Title: Helicobacter pylori mrp Iron-sulfur cluster carrier protein

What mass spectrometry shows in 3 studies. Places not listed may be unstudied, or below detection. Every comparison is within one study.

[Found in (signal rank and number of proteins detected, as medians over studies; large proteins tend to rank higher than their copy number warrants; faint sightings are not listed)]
• cultured cells — #160 of 1100 (2 studies, 100 to 220)

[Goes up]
• trypsin shaving vs no trypsin, 10 min, unfixed cells, in shaving supernatant of live Helicobacter pylori strain J99 cells: 4.7x (n=4)
• trypsin shaving vs no trypsin, 20 min, unfixed cells, in shaving supernatant of live Helicobacter pylori strain J99 cells: 4.7x (n=4)
• trypsin shaving vs no trypsin, 30 min, unfixed cells, in shaving supernatant of live Helicobacter pylori strain J99 cells: 4.4x (n=4)
• trypsin shaving vs no trypsin, 10 min, PFA-fixed cells, in shaving supernatant of live Helicobacter pylori strain J99 cells: 1.6x (n=4)
• trypsin shaving vs no trypsin, 30 min, PFA-fixed cells, in shaving supernatant of live Helicobacter pylori strain J99 cells: 2x (n=4)

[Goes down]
• luteolin (32 ug/ml, 24 h) vs DMSO, in Helicobacter pylori ATCC 43504 cultures: 2.4x (n=3)